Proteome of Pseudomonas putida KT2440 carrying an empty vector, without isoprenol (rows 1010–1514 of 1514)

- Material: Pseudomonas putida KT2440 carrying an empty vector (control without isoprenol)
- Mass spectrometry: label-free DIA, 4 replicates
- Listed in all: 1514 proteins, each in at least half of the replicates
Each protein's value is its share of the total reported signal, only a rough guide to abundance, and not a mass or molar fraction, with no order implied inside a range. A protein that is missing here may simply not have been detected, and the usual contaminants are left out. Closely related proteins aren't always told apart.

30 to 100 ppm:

| gene name | description |
| --- | --- |
| aapP | General amino acid ABC transporter, ATP-binding protein |
| acoB | Acetoin dehydrogenase, beta subunit |
| algN | Sigma factor algU regulatory protein AlgN |
| ampG | Muropeptide permease AmpG |
| apt | Adenine phosphoribosyltransferase |
| aroE-1 | Shikimate dehydrogenase (NADP(+)) |
| aroQ1 | 3-dehydroquinate dehydratase 1 |
| aruF | Arginine N-succinyltransferase |
| astD | N-succinylglutamate 5-semialdehyde dehydrogenase |
| bfr | Ferroxidase |
| bioF | 8-amino-7-oxononanoate synthase |
| bioH | Biotin biosynthesis protein BioH |
| bolA | BolA protein |
| braF | Branched-chain amino acid ABC transporter, ATP-binding protein |
| ccoO-2 | Cytochrome c oxidase, cbb3-type, subunit II |
| cmaX | CmaX protein |
| cobO | Cob(I)alamin adenosyltransferase |
| cpoB | Cell division coordinator CpoB |
| crc | Catabolite repression control protein |
| darP | Dual-action ribosomal maturation protein DarP |
| dcd | dCTP deaminase |
| dppF | Dipeptide ABC transporter, ATP-binding protein |
| dsbC | Thiol:disulfide interchange protein DsbC |
| dut | Deoxyuridine 5'-triphosphate nucleotidohydrolase |
| erpA | Iron-sulfur cluster insertion protein ErpA |
| exbB | Ferric siderophore transport system protein ExbB |
| fabA | 3-hydroxydecanoyl-[acyl-carrier-protein] dehydratase |
| fleN | Site-determining protein |
| flhF | Flagellar biosynthetic protein FlhF |
| fliA | RNA polymerase sigma factor FliA |
| fliL | Flagellar protein FliL |
| fliM | Flagellar motor switch protein FliM |
| fliN | Flagellar motor switch protein FliN |
| fmt | Methionyl-tRNA formyltransferase |
| folE1 | GTP cyclohydrolase 1 1 |
| fruK | Phosphofructokinase |
| ftsI | Penicillin-binding protein 3 |
| gmhA | Phosphoheptose isomerase |
| gmk | Guanylate kinase |
| hemC | Porphobilinogen deaminase |
| hemH | Ferrochelatase |
| hldE | Bifunctional protein HldE |
| hutC | Histidine utilization repressor |
| ivd | Isovaleryl-CoA dehydrogenase |
| kdsA1 | 2-dehydro-3-deoxyphosphooctonate aldolase 1 |
| lepB | Signal peptidase I |
| lolA | Outer-membrane lipoprotein carrier protein |
| lptA | Lipopolysaccharide export system protein LptA |
| lptC | Lipopolysaccharide export system protein LptC |
| lpxD | UDP-3-O-acylglucosamine N-acyltransferase |
| mcpG | Methyl-accepting chemotaxis protein McpG |
| metW | Methionine biosynthesis protein |
| mnmE | tRNA modification GTPase MnmE |
| motA | Flagellar motor protein MotA |
| mreC | Rod shape determining protein MreC |
| murB | UDP-N-acetylenolpyruvoylglucosamine reductase |
| murD | UDP-N-acetylmuramoylalanine--D-glutamate ligase |
| mutM | Formamidopyrimidine-DNA glycosylase |
| mvaB | Hydroxymethylglutaryl-CoA lyase |
| nadK | NAD kinase |
| nudC | NAD-capped RNA hydrolase NudC |
| nusB | Transcription antitermination protein NusB |
| opgH | Glucans biosynthesis glucosyltransferase H |
| oprE | Porin E |
| pcnB | Poly(A) polymerase I |
| pepP | Aminopeptidase P II |
| pet18 | Aminopyrimidine aminohydrolase |
| phnA | PhnA protein |
| pilH | Type IV pili response regulator PilH |
| PP_0020 | Uncharacterized protein |
| PP_0030 | Histidine kinase |
| PP_0058 | 1-acyl-sn-glycerol-3-phosphate acyltransferase, putative |
| PP_0063 | Lipid A biosynthesis lauroyl acyltransferase, putative |
| PP_0127 | Thiol:disulfide interchange protein |
| PP_0139 | Lipoprotein, putative |
| PP_0165 | GGDEF domain protein |
| PP_0181 | TIGR02647 family protein |
| PP_0202 | CBS domain protein |
| PP_0228 | Serine acetyltransferase |
| PP_0282 | Amino acid ABC transporter, periplasmic amino acid-binding protein |
| PP_0296 | Glycine betaine/L-proline ABC transporter, periplasmic binding protein |
| PP_0318 | DUF904 domain-containing protein |
| PP_0321 | L-threonine aldolase |
| PP_0408 | Hydrolase or acyltransferase |
| PP_0500 | dTDP-4-rhamnose reductase-related protein |
| PP_0501 | NAD-dependent epimerase/dehydratase family protein |
| PP_0566 | Translation initiation factor SUI1 |
| PP_0586 | Heavy metal translocating P-type ATPase |
| PP_0658 | Homocysteine S-methyltransferase family protein |
| PP_0711 | Hydrolase, isochorismatase family |
| PP_0725 | TPR domain protein |
| PP_0742 | Renalase |
| PP_0756 | Phospholipid/glycerol acyltransferase domain-containing protein |
| PP_0768 | Response regulator/TPR domain protein |
| PP_0797 | DUF2383 domain-containing protein |
| PP_0804 | Protein secretion ABC efflux system, permease and ATP-binding protein |
| PP_0824 | Phosphate ABC transporter, periplasmic phosphate-binding protein, putative |
| PP_0859 | Carbon-nitrogen hydrolase family protein |
| PP_0914 | GGDEF domain protein |
| PP_0919 | ATPase |
| PP_0983 | LPS export ABC transporter permease LptG |
| PP_1017 | Sugar ABC transporter, permease protein |
| PP_1056 | Iron-chelator utilization protein, putative |
| PP_1078 | ABC transporter, ATP-binding protein, putative |
| PP_1087 | Outer membrane protein, OmpA family |
| PP_1120 | Uncharacterized protein |
| PP_1122 | OmpA family protein |
| PP_1135 | Uncharacterized protein |
| PP_1142 | DUF2288 domain-containing protein |
| PP_1190 | DUF1456 family protein |
| PP_1207 | HIT domain-containing protein |
| PP_1209 | Cold-shock domain family protein |
| PP_1232 | Putative beta-barrel assembly-enhancing protease |
| PP_1272 | Multidrug efflux MFS membrane fusion protein, putative |
| PP_1289 | UPF0246 protein PP_1289 |
| PP_1372 | AAA+ ATPase domain-containing protein |
| PP_1458 | Metabolite-proton symporter |
| PP_1486 | Polyamine ABC transporter, periplasmic polyamine-binding protein |
| PP_1497 | Transcriptional regulator, TetR family |
| PP_1510 | Carboxyvinyl-carboxyphosphonate phosphorylmutase, putative |
| PP_1519 | Lipoprotein, putative |
| PP_1617 | Esterase, putative |
| PP_1657 | MazG family protein |
| PP_1663 | Dehydrogenase |
| PP_1720 | Alcohol dehydrogenase, zinc-containing |
| PP_1721 | Hydrolase, haloacid dehalogenase-like family |
| PP_1779 | Lipopolysaccharide ABC export system, ATP-binding protein |
| PP_1789 | Hydrolase, haloacid dehalogenase-like family |
| PP_1826 | Hydrolase, isochorismatase family |
| PP_1834 | Ankyrin domain protein |
| PP_1842 | Glutamine amidotransferase, class I |
| PP_1866 | Phospho-2-dehydro-3-deoxyheptonate aldolase, class II |
| PP_1878 | Uncharacterized protein |
| PP_1941 | HTH tetR-type domain-containing protein |
| PP_1968 | Transcriptional regulator, TetR family |
| PP_2053 | DUF3144 domain-containing protein |
| PP_2130 | Soluble lytic transglycosylase, putative |
| PP_2147 | Peptidoglycan-binding protein CsiV |
| PP_2307 | CHAD domain-containing protein |
| PP_2323 | Conserved domain protein |
| PP_2387 | SGNH/GDSL hydrolase family protein |
| PP_2436 | Transcriptional regulator, LysR family |
| PP_2460 | Inosine-uridine preferring nucleoside hydrolase |
| PP_2486 | NADH-dependent flavin oxidoreductase, Oye family |
| PP_2487 | Aldehyde dehydrogenase family protein |
| PP_2491 | ThiJ/PfpI family protein |
| PP_2545 | Trans-aconitate methyltransferase, putative |
| PP_2550 | Probable transcriptional regulatory protein PP_2550 |
| PP_2907 | DNA-binding response regulator |
| PP_2932 | Amidase family protein |
| PP_3087 | Excinuclease ABC, A subunit, putative |
| PP_3097 | Type VI secretion system baseplate subunit TssF |
| PP_3248 | Dyp-type peroxidase family protein |
| PP_3361 | Aminotransferase, class III |
| PP_3377 | 2-ketogluconate transporter, putative |
| PP_3383 | Gluconate dehydrogenase, putative |
| PP_3415 | Transcriptional regulator, LacI family |
| PP_3463 | Aldehyde dehydrogenase family protein |
| PP_3497 | Peptidase, U32 family |
| PP_3527 | Transcriptional regulator, TetR family |
| PP_3547 | Oxidoreductase, short chain dehydrogenase/reductase family |
| PP_3569 | Quinate dehydrogenase (Pyrroloquinoline-quinone), putative |
| PP_3603 | Transcriptional regulator, GntR family |
| PP_3692 | RecF/RecN/SMC N-terminal domain-containing protein |
| PP_3706 | ATP-grasp fold RimK-type domain-containing protein |
| PP_3765 | Transcriptional regulator MvaT, P16 subunit, putative |
| PP_3768 | Shikimate 5-dehydrogenase/quinate 5-dehydrogenase family protein |
| PP_3806 | Hydrolase, isochorismatase family |
| PP_3822 | Cytochrome c family protein |
| PP_4017 | JmjC domain-containing protein |
| PP_4030 | Enoyl-CoA hydratase/isomerase family protein |
| PP_4035 | Transporter, NCS1 nucleoside transporter family |
| PP_4053 | Glycosyl hydrolase, putative |
| PP_4066 | Enoyl-CoA hydratase, putative |
| PP_4100 | Transcriptional regulator, Cro/CI family |
| PP_4197 | Transcriptional regulator, GntR family |
| PP_4277 | Transcriptional regulator, GntR family |
| PP_4319 | Lipoprotein |
| PP_4362 | HPt domain-containing protein |
| PP_4476 | Topoisomerase II |
| PP_4482 | Transcriptional regulator, AraC family |
| PP_4632 | Oxidoreductase, short-chain dehydrogenase/reductase family |
| PP_4633 | SMc04008-like domain-containing protein |
| PP_4636 | Beta-ketothiolase |
| PP_4642 | Cyclic diguanosine monophosphate-binding protein |
| PP_4646 | Ferredoxin--NADP+ reductase, putative |
| PP_4668 | Transcriptional regulator, LysR family |
| PP_4766 | ATP-dependent RNA helicase, DEAD box family |
| PP_4770 | DUF2076 domain-containing protein |
| PP_4789 | Metal ion transporter, putative |
| PP_4849 | DnaK protein, putative |
| PP_4857 | Uncharacterized protein YhjG |
| PP_4863 | Branched-chain amino acid ABC transporter, ATP-binding protein |
| PP_4870 | Azurin |
| PP_4906 | HDOD domain-containing protein |
| PP_4919 | MutT/nudix family protein |
| PP_4931 | FAD dependent oxidoreductase domain-containing protein |
| PP_4942 | GNAT family N-acetyltransferase |
| PP_4950 | Metalloprotease TldD/E C-terminal domain-containing protein |
| PP_5023 | Amino acid ABC transporter, permease protein |
| PP_5084 | Penicillin-binding protein |
| PP_5090 | Cell division protein |
| PP_5113 | Predicted Zn-dependent peptidases |
| PP_5120 | Aldehyde dehydrogenase |
| PP_5157 | Conserved domain protein |
| PP_5212 | Oxidoreductase, iron-sulfur-binding |
| PP_5229 | DUF484 family protein |
| PP_5267 | Cytochrome c5 |
| PP_5273 | Oxidoreductase, putative |
| PP_5279 | (S)-ureidoglycine aminohydrolase cupin domain-containing protein |
| PP_5324 | Response regulator |
| PP_5332 | Putative glucose-6-phosphate 1-epimerase |
| PP_5378 | Cytochrome c family protein |
| PP_5405 | Transposase, TnsB-related protein |
| pqqB | Coenzyme PQQ synthesis protein B |
| prpD | 2-methylcitrate dehydratase |
| psd | Phosphatidylserine decarboxylase proenzyme |
| pxpA2 | 5-oxoprolinase subunit A 2 |
| rbsB | Ribose ABC transporter, periplasmic ribose-binding protein |
| rbsR | Ribose operon repressor |
| recN | DNA repair protein RecN |
| rhlB | ATP-dependent RNA helicase RhlB |
| ribA | GTP cyclohydrolase-2 |
| rlmB | 23S rRNA (guanosine-2'-O-)-methyltransferase RlmB |
| rlmL | Ribosomal RNA large subunit methyltransferase K/L |
| rmd | Oxidoreductase Rmd |
| rnc | Ribonuclease 3 |
| rph | Ribonuclease PH |
| rsmA | Ribosomal RNA small subunit methyltransferase A |
| rsmC | Ribosomal RNA small subunit methyltransferase C |
| selU | tRNA 2-selenouridine synthase |
| sixA | Phosphohistidine phosphatase SixA |
| sspA | Stringent starvation protein A |
| sspB | Stringent starvation protein B |
| thiE | Thiamine-phosphate synthase |
| thiO | Glycine oxidase |
| thyA | Thymidylate synthase |
| trmB | tRNA (guanine-N(7)-)-methyltransferase |
| trmJ | tRNA (cytidine/uridine-2'-O-)-methyltransferase TrmJ |
| ttg2B | Toluene tolerance ABC efflux transporter, permease |
| ubiD | 3-octaprenyl-4-hydroxybenzoate carboxy-lyase |
| ubiG | Ubiquinone biosynthesis O-methyltransferase |
| vanA | Vanillate demethylase A |
| waaP | Lipopolysaccharide core heptose(I) kinase |
| xthA | Exodeoxyribonuclease III |

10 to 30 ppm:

| gene name | name |
| --- | --- |
| algW | HtrA-like protease AlgW |
| ampC | Beta-lactamase |
| anmK | Anhydro-N-acetylmuramic acid kinase |
| apaH | Bis(5'-nucleosyl)-tetraphosphatase, symmetrical |
| arcD | Arginine/ornithine antiporter |
| bkdA2 | 2-oxoisovalerate dehydrogenase, beta subunit |
| cadA-2 | Cadmium translocating P-type ATPase |
| chev-2 | Chemotaxis protein CheV |
| cioA | Ubiquinol oxidase subunit I, cyanide insensitive |
| cobI | Precorrin-2 C20-methyltransferase |
| cobQ | Cobyric acid synthase |
| cti | Esterified fatty acid cis/trans isomerase |
| cysQ | 3'(2'),5'-bisphosphate nucleotidase |
| dacB | D-alanyl-D-alanine carboxypeptidase |
| dapE | Succinyl-diaminopimelate desuccinylase |
| dapF | Diaminopimelate epimerase |
| dppB | Dipeptide ABC transporter, permease protein |
| dsbE | Thiol:disulfide interchange protein DsbE |
| envZ | Histidine kinase |
| estB | Carboxylesterase |
| fadAx | 3-ketoacyl-CoA thiolase |
| flgF | Flagellar basal-body rod protein FlgF |
| fliG | Flagellar motor switch protein FliG |
| folC | Folylpolyglutamate synthetase |
| gloB | Hydroxyacylglutathione hydrolase |
| glpK | Glycerol kinase |
| glxR | 2-hydroxy-3-oxopropionate reductase |
| gmhB | D-glycero-beta-D-manno-heptose-1,7-bisphosphate 7-phosphatase |
| hemA | Glutamyl-tRNA reductase |
| hglS | 2-oxoadipate dioxygenase/decarboxylase |
| hsdS | Type I restriction-modification system, S subunit |
| kdtA | 3-deoxy-D-manno-octulosonic-acid transferase |
| lexA1 | LexA repressor 1 |
| lolD | Lipoprotein-releasing system ATP-binding protein LolD |
| lolE | Lipoprotein releasing system, permease protein |
| lrp | Leucine-responsive regulatory protein |
| maf-2 | 7-methyl-GTP pyrophosphatase |
| mcpA | Methyl-accepting chemotaxis protein McpA |
| mcpS | Methyl-accepting chemotaxis protein McpS |
| metN1 | Methionine import ATP-binding protein MetN 1 |
| murG | UDP-N-acetylglucosamine--N-acetylmuramyl-(pentapeptide) pyrophosphoryl-undecaprenol N-acetylglucosamine transferase |
| orn | Oligoribonuclease |
| osmC | Osmotically inducible protein OsmC |
| panB | 3-methyl-2-oxobutanoate hydroxymethyltransferase |
| pdxH | Pyridoxine/pyridoxamine 5'-phosphate oxidase |
| pfrA | Transcriptional regulator PfrA |
| phaC | Poly(3-hydroxyalkanoate) polymerase 2 |
| phaN | Phenylacetic acid degradation transcriptional repressor |
| pncB | Nicotinate phosphoribosyltransferase |
| PP_0002 | Uncharacterized protein PP_0002 |
| PP_0086 | Dodecin flavoprotein |
| PP_0103 | Cytochrome c oxidase subunit 2 |
| PP_0132 | Histidine kinase |
| PP_0154 | Acetyl-CoA hydrolase/transferase family protein |
| PP_0196 | ABC transporter, ATP-binding protein, putative |
| PP_0215 | Response regulator |
| PP_0335 | Glutathione S-transferase family protein |
| PP_0347 | Serine/threonine protein kinase |
| PP_0382 | Carbon-nitrogen hydrolase family protein |
| PP_0416 | Phosphoglycolate phosphatase |
| PP_0423 | BPL/LPL catalytic domain-containing protein |
| PP_0482 | Ferroxidase |
| PP_0509 | Uncharacterized protein |
| PP_0578 | Methyltransferase, putative |
| PP_0592 | Oxidoreductase, short chain dehydrogenase/reductase family |
| PP_0599 | PqiB family protein |
| PP_0657 | Amino acid ABC transporter, periplasmic amino acid-binding protein, putative |
| PP_0749 | Uncharacterized protein |
| PP_0790 | Inner membrane protein AmpE |
| PP_0871 | Glycine betaine/carnitine/choline ABC transporter, permease protein, putative |
| PP_0884 | Dipeptide ABC transporter, periplasmic peptide-binding protein |
| PP_0925 | Acyl-CoA dehydrogenase |
| PP_1013 | Histidine kinase |
| PP_1069 | Amino acid ABC transporter, permease protein |
| PP_1124 | Copper resistance protein D domain-containing protein |
| PP_1128 | OmpA family protein |
| PP_1184 | Dienelactone hydrolase family protein |
| PP_1201 | Bacterial virulence domain-containing protein |
| PP_1204 | Lipoprotein, putative |
| PP_1449 | Surface colonization protein, putative |
| PP_1459 | CBS domain protein |
| PP_1475 | CAIB/BAIF family protein |
| PP_1507 | tRNA threonylcarbamoyladenosine biosynthesis protein TsaB |
| PP_1517 | RND efflux transporter |
| PP_1549 | Transcriptional regulator, Cro/CI family |
| PP_1598 | Zinc metalloprotease |
| PP_1628 | CinA domain protein |
| PP_1631 | AMP nucleosidase |
| PP_1695 | Sodium-solute symporter/sensory box histidine kinase/response regulator, putative |
| PP_1726 | ABC transporter, periplasmic binding protein |
| PP_1748 | Osmoprotectant NAGGN system M42 family peptidase |
| PP_1788 | Uncharacterized protein |
| PP_1793 | Glycosyl transferase, group 2 family protein |
| PP_1794 | DUF4214 domain-containing protein |
| PP_1821 | Glutathione S-transferase family protein |
| PP_1832 | 1,2-dihydroxy-3-keto-5-methylthiopentene dioxygenase |
| PP_1908 | Peptidase, putative |
| PP_1998 | Cell division protein |
| PP_2016 | DUF2797 domain-containing protein |
| PP_2294 | Uncharacterized protein |
| PP_2311 | Hydrolase, TatD family |
| PP_2325 | 2-dehydropantoate 2-reductase |
| PP_2330 | ATP-grasp domain-containing protein |
| PP_2331 | Inactive transglutaminase fused to 7 transmembrane helices |
| PP_2354 | Sensory box histidine kinase/response regulator |
| PP_2359 | Type 1 pili subunit CsuA/B protein, putative |
| PP_2449 | SPOR domain-containing protein |
| PP_2492 | Butanol dehydrogenase, NADH-dependent, putative |
| PP_2501 | Phage integrase, putative |
| PP_2652 | Hydratase/decarboxylase, putative |
| PP_2806 | Transcriptional regulator, TetR family |
| PP_2884 | Transcriptional regulator, putative |
| PP_2893 | Translocation and assembly module TamB C-terminal domain-containing protein |
| PP_2936 | ABC transporter, ATP-binding protein |
| PP_3024 | ATP-binding protein |
| PP_3104 | Uncharacterized protein |
| PP_3127 | Exopolysaccharide transport protein, putative |
| PP_3134 | Conserved domain protein |
| PP_3157 | Inositol monophosphatase family protein |
| PP_3174 | Oxidoreductase, putative |
| PP_3232 | Acetyltransferase, GNAT family |
| PP_3234 | Heat shock protein, HSP20 family |
| PP_3441 | Uncharacterized protein |
| PP_3585 | RND transporter, membrane fusion protein |
| PP_3601 | D-galactarate dehydratase, putative |
| PP_3613 | L-sorbosone dehydrogenase |
| PP_3649 | Transcriptional regulator, GntR family |
| PP_3699 | Uncharacterized protein |
| PP_3757 | Response regulator |
| PP_3824 | Lipoprotein |
| PP_4013 | MutT/nudix family protein |
| PP_4173 | Histidine kinase |
| PP_4200 | Solute-binding protein family 3/N-terminal domain-containing protein |
| PP_4364 | Anti-sigma F factor antagonist, putative |
| PP_4377 | Flagellin FlaG, putative |
| PP_4398 | Major facilitator family transporter |
| PP_4483 | Basic amino acid ABC transporter, ATP-binding protein |
| PP_4535 | DUF3732 domain-containing protein |
| PP_4539 | Transcriptional regulator, LysR family |
| PP_4542 | ABC transporter, ATP-binding protein/permease protein, putative |
| PP_4563 | S1 motif domain-containing protein |
| PP_4583 | Peptidase, putative |
| PP_4585 | RNA methyltransferase, TrmH family |
| PP_4589 | D-isomer specific 2-hydroxyacid dehydrogenase family protein |
| PP_4737 | D-lactate dehydrogenase, putative |
| PP_4776 | Transcriptional regulator, AsnC family |
| PP_4799 | Muramoyltetrapeptide carboxypeptidase, putative |
| PP_4804 | Lipoprotein, rare lipoprotein A family |
| PP_4933 | Metal ABC transporter ATPase |
| PP_4940 | Glycosyltransferase |
| PP_4975 | Long-chain acyl-CoA thioester hydrolase family protein |
| PP_4985 | Ribosomal RNA small subunit methyltransferase E |
| PP_5039 | DUF924 domain-containing protein |
| PP_5057 | Peptidase, M23/M37 family |
| PP_5165 | Lipoprotein, putative |
| PP_5207 | ABC transporter, ATP-binding protein/permease protein, putative |
| PP_5226 | Lipoprotein, Lppl family |
| PP_5330 | Major facilitator family transporter |
| PP_5391 | Uncharacterized protein |
| ptsN | Phosphotransferase system, nitrogen regulatory IIA protein |
| recG | ATP-dependent DNA helicase RecG |
| recQ | ATP-dependent DNA helicase RecQ |
| rep | ATP-dependent DNA helicase Rep |
| rlmH | Ribosomal RNA large subunit methyltransferase H |
| rnd | Ribonuclease D |
| rppH | RNA pyrophosphohydrolase |
| rsgA | Small ribosomal subunit biogenesis GTPase RsgA |
| ruvA | Holliday junction branch migration complex subunit RuvA |
| ruvB | Holliday junction branch migration complex subunit RuvB |
| surE | 5'-nucleotidase SurE |
| tolA | Biopolymer transport protein TolA |
| ttcA | tRNA-cytidine(32) 2-sulfurtransferase |
| ttgC | Probable efflux pump outer membrane protein TtgC |
| waaF | Heptosyltransferase II |
| wrbA | NAD(P)H dehydrogenase (quinone) |
| wspC | Probable biofilm formation methyltransferase WspC |
| xdhB | Xanthine dehydrogenase, XdhB subunit |
| xseB | Exodeoxyribonuclease 7 small subunit |

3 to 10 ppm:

| gene name | name |
| --- | --- |
| acoC | Acetoin dehydrogenase, dihydrolipoamide acetyltransferase component |
| aguA | Agmatine deiminase |
| braG | Branched-chain amino acid ABC transporter, ATP-binding protein |
| cysE | Serine O-acetyltransferase |
| cysM | Cysteine synthase |
| dnaG | DNA primase |
| epd | D-erythrose-4-phosphate dehydrogenase |
| fadB2x | 3-hydroxyacyl-CoA dehydrogenase FadB2x |
| fliF | Flagellar M-ring protein |
| folP | Dihydropteroate synthase |
| gad | Guanine aminohydrolase |
| hexR | HTH-type transcriptional regulator HexR |
| hisE | Phosphoribosyl-ATP pyrophosphatase |
| hisH | Imidazole glycerol phosphate synthase subunit HisH |
| hrpB | ATP-dependent helicase HrpB |
| mutL | DNA mismatch repair protein MutL |
| nadD | Probable nicotinate-nucleotide adenylyltransferase |
| pcaR | Pca regulon regulatory protein |
| pdxJ | Pyridoxine 5'-phosphate synthase |
| PP_0142 | ABC transporter, permease protein, putative |
| PP_0294 | Glycine betaine/L-proline ABC transporter, ATP-binding subunit |
| PP_0333 | Retropepsin-like aspartic endopeptidase domain-containing protein |
| PP_0346 | Heptose kinase WapQ, putative |
| PP_0694 | Chromosome partitioning protein |
| PP_0695 | Uncharacterized protein |
| PP_0743 | Conserved protein with NAD(P)-binding Rossmann-fold domain |
| PP_0769 | Sensor histidine kinase |
| PP_0904 | InaA protein |
| PP_1026 | Peptidase, M23/M37 family |
| PP_1125 | Helicase, putative |
| PP_1146 | Lipoprotein |
| PP_1152 | Membrane fusion protein, putative |
| PP_1400 | Dicarboxylate MFS transporter |
| PP_1412 | Enoyl-CoA hydratase/isomerase family protein |
| PP_1661 | Dehydrogenase subunit, putative |
| PP_1743 | Sodium:solute symporter family protein |
| PP_1775 | Metallo-beta-lactamase family protein |
| PP_1959 | Uncharacterized protein |
| PP_1983 | Sensory box protein |
| PP_2019 | Membrane protein, putative |
| PP_2258 | Sensory box protein |
| PP_2308 | Acyl-CoA thioesterase II, putative |
| PP_2345 | PepSY domain-containing protein |
| PP_2351 | Acetyl-CoA synthetase, putative |
| PP_2422 | Alkyl hydroperoxide reductase AhpD |
| PP_2462 | Lipoprotein |
| PP_2475 | Transcriptional regulator, TetR family |
| PP_2505 | GAF domain/GGDEF domain protein |
| PP_2568 | Ring-cleaving dioxygenase |
| PP_3406 | Acetyltransferase, GNAT family |
| PP_3504 | DUF1652 domain-containing protein |
| PP_3507 | CobN protein, putative |
| PP_3644 | Monooxygenase subunit, putative |
| PP_3896 | Transcriptional regulator, Cro/CI family |
| PP_4148 | Peptide ABC transporter, permease protein |
| PP_4305 | Periplasmic thiosulfate-binding protein |
| PP_4515 | Transcriptional regulator, MarR family |
| PP_4824 | Sensor histidine kinase/response regulator |
| PP_4871 | Cytokinin riboside 5'-monophosphate phosphoribohydrolase |
| PP_4923 | Outer membrane efflux protein |
| PP_4961 | Lipoprotein, putative |
| PP_5012 | Ubiquinone biosynthesis accessory factor UbiJ |
| PP_5114 | Ribosomal RNA small subunit methyltransferase D |
| PP_5144 | NRDE family protein |
| PP_5252 | Amidohydrolase 3 domain-containing protein |
| radA | DNA repair protein radA |
| rbsA | Ribose ABC transporter, ATP-binding protein |
| recD | RecBCD enzyme subunit RecD |
| uhpA | DNA-binding response regulator UhpA |
| uvrC | UvrABC system protein C |
| ydiU | Protein nucleotidyltransferase YdiU |

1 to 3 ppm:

| gene name | protein name |
| --- | --- |
| folK-2 | 2-amino-4-hydroxy-6-hydroxymethyldihydropteridine pyrophosphokinase |
| hemF | Oxygen-dependent coproporphyrinogen-III oxidase |
| phrB | Deoxyribodipyrimidine photolyase |
| PP_0799 | Porin, putative |
| PP_0883 | Porin, putative |
| PP_3139 | Glycosyl transferase, group 1 family protein |
| PP_4032 | Outer membrane lipoprotein Blc, putative |
| PP_4168 | Lipase |
| PP_4855 | Osmotically-inducible lipoprotein OsmE |
| recJ | Single-stranded-DNA-specific exonuclease RecJ |

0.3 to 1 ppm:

| gene name | protein name |
| --- | --- |
| PP_4904 | Motility protein, MotB family |